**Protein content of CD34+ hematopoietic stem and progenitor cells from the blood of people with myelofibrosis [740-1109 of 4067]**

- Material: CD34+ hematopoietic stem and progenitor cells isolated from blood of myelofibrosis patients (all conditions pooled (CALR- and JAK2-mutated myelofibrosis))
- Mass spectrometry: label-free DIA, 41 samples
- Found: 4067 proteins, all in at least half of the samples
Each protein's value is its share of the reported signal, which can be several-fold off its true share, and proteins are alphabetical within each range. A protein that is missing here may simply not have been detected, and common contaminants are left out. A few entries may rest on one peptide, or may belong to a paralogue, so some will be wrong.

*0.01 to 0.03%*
- ABHD10
- ACAD9
- ACADS
- ACIN1
- ADAR
- AFG3L2
- AGK
- AGPS
- AKR1C3
- ALDH1B1
- ALDH4A1
- ALDOC
- AMPD2
- ANP32E
- AP2M1
- APOB
- ARCN1
- ARHGAP18
- ARHGAP25
- ARHGEF1
- ARHGEF2
- ARHGEF6
- ARL6IP5
- ATAD3B
- ATG3
- ATP5MG
- ATP6V1E1
- BAP18
- BAX
- BCAP31
- BCL2L13
- BTF3L4
- BZW1
- BZW2
- C11orf68
- C3
- CAD
- CAPNS1
- CASP1
- CAVIN2
- CBX5
- CCS
- CCT2
- CCT5
- CD44
- CD53
- CD99
- CES1
- CGGBP1
- CHCHD3
- CHD4
- CHMP4A
- CLIC2
- COA6
- COMT
- COPB1
- COPG1
- COPS4
- COPS6
- COX7C
- CPOX
- CPPED1
- CPSF6
- CPSF7
- CPT2
- CREB1
- CRISP3
- CRLF3
- CSRP1
- CSTB
- CTSZ
- CZIB
- DAZAP1
- DCTN1
- DDB1
- DDT
- DDX39B
- DDX5
- DNAH8
- DNAJA3
- DNAJB1
- DNPEP
- DPM1
- DPM3
- DPP3
- DPP7
- DPYSL2
- EDF1
- EIF2S1
- EIF3A
- EIF3B
- EIF3F
- EIF3H
- EIF4A1
- EIF4B
- EIF6
- ELMO1
- EMD
- ENDOD1
- ENO2
- ENY2
- ERMP1
- ERO1A
- ETF1
- ETFDH
- EWSR1
- FABP5
- FAM162A
- FARS2
- FARSA
- FARSB
- FASN
- FBL
- FCER1G
- FEN1
- FHL1
- FIS1
- FKBP1A
- FKBP2
- FKBP3
- FLII
- FLNC
- FLOT1
- FNBP1
- FSCN1
- FTH1
- GARS1
- GART
- GCA
- GDI1
- GLB1
- GLIPR2
- GLRX
- GLRX3
- GLRX5
- GLS
- GPI
- GRB2
- GSDMD
- GSN
- GSPT1
- GSR
- H2AX
- HADH
- HBB
- HCFC1
- HEXA
- HLA-B
- HM13
- HMGA1
- HNRNPUL1
- HP
- HSPA1L
- HSPH1
- IARS1
- ICAM3
- IDH3A
- IFI16
- IGHG1
- IGHM
- IL1RL1
- IPO5
- IQGAP1
- ISOC1
- ISYNA1
- JPT2
- KHDRBS1
- KTN1
- LANCL1
- LARP1
- LCP2
- LETM1
- LIMD2
- LPCAT2
- LRRFIP2
- LSM6
- LTBP1
- LZIC
- MAPRE1
- MCCC1
- MCFD2
- MCU
- MECP2
- MGST2
- MMP8
- MPST
- MRE11
- MRPS14
- MTDH
- MTHFD1
- MYO18A
- NAE1
- NANS
- NAPRT
- NARS1
- NDUFA10
- NDUFA13
- NDUFA2
- NDUFA7
- NDUFA8
- NDUFB3
- NDUFB8
- NDUFB9
- NDUFS1
- NIT2
- NME2
- NME2P1
- NNT
- NOP58
- NPC2
- NPEPPS
- NSF
- NSFL1C
- NSUN2
- NUDT5
- NUP50
- NUP54
- NUTF2
- OAT
- OGDH
- OLFM4
- OSTF1
- OXCT1
- OXSR1
- PACSIN2
- PAFAH1B3
- PARVB
- PCNP
- PDCD5
- PDHB
- PFAS
- PFDN4
- PFDN6
- PFKP
- PGAM1
- PGLS
- PGM1
- PGRMC2
- PITPNB
- PITRM1
- PLCB2
- PLEC
- PLP2
- PLPBP
- POLR2E
- PPIF
- PPM1G
- PPP1CC
- PPP1R7
- PREP
- PRKAR1A
- PRKCB
- PRPF6
- PSMA2
- PSMB4
- PSMB9
- PSMC1
- PSMC2
- PSMC5
- PSMD1
- PSMD13
- PSMD14
- PSMD3
- PSMD4
- PSMD6
- PSMD7
- PSMD8
- PSMD9
- PTPA
- PTPN11
- QARS1
- QKI
- RAB10
- RAB14
- RAB27A
- RAB5C
- RAD21
- RALB
- RALY
- RANGAP1
- RARS1
- RBM12
- RBM14
- RBM39
- RCSD1
- RNASE2
- RO60
- RPA1
- RPA2
- RPL10
- RPL15
- RPL17
- RPL19
- RPL35A
- RPRD1B
- RPS12
- RPS15
- RPS2
- RPS24
- RPS5
- RSL1D1
- RTRAF
- S100A6
- SACM1L
- SDHA
- SEC11A
- SELENOH
- SEPTIN2
- SERPINA1
- SERPINB6
- SF3B4
- SF3B6
- SH3KBP1
- SLFN11
- SMARCA2
- SMC1A
- SNCA
- SNRNP200
- SNRPA
- SNRPA1
- SNRPE
- SNX3
- SNX5
- SPTBN1
- SRGN
- SRP14
- SRRT
- SRSF2
- SRSF6
- SSR1
- STT3A
- SUN2
- SWAP70
- TARDBP
- TBXAS1
- TERF2IP
- THYN1
- TIMM13
- TMED2
- TMED4
- TMOD3
- TPM1
- TPM3
- TPP2
- TRAPPC5
- TRIM25
- TSC22D1
- TSFM
- TSNAX
- TSPO
- TUBB1
- TYMP
- UBE2K
- UBE2L3
- UBE2M
- UBE2V1
- UFC1
- UGP2
- UQCRC1
- UQCRFS1
- UROD
- USO1
- VPS26A
- VPS29
- VTN
- WARS1
- WDR1
- WIPF1
- XPNPEP1
- XPO1